## cpg-24 – Chondroitin sulfate proteoglycan 4, Caenorhabditis elegans

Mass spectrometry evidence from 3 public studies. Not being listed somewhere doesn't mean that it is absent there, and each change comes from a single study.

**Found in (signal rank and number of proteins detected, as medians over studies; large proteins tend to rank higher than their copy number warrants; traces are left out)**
• whole organism [no. 2200 of 5200 (2 studies, 2000 to 2300)]

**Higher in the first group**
• whole Caenorhabditis elegans worms; ufd-3 mutant vs wild type: 8.7x (n=3)
• whole wild-type Caenorhabditis elegans worms grown on E. coli; metformin (100 mM) vs untreated, in wild-type worms: 1.6x (n=3)

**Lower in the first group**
• young adult Caenorhabditis elegans worms; vhl-1(ok161) mutant vs wild type: 9.7x (n=3)